== Plasmodium falciparum PF3D7_1321800, Vesicle transport protein ==

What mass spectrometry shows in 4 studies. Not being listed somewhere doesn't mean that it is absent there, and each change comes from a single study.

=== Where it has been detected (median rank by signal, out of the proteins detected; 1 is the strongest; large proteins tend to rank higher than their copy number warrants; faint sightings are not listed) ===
cultured cells: no. 1900 of 3800 (2 studies, 1800 to 2000)
gametocytes: no. 2200 of 4300 (1 study)
cultured cells (Plasmodium falciparum with Homo sapiens): no. 1700 of 2500 (1 study)
asexual blood stage (Plasmodium falciparum with Homo sapiens): no. 4100 of 5900 (1 study)